## Polr1c (DNA-directed RNA polymerases I and III subunit RPAC1) in Mesocricetus auratus

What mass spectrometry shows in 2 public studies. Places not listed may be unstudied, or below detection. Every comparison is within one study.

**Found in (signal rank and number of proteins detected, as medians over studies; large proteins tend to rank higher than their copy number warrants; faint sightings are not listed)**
• BHK-21 cells; rank 2900 of 7000 (1 study)
• inferior colliculus; rank 3300 of 5000 (1 study)

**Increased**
• 4 °C cold exposure vs 37 °C, in hamster BHK-21 fibroblast cells: 1.4-fold (n=4)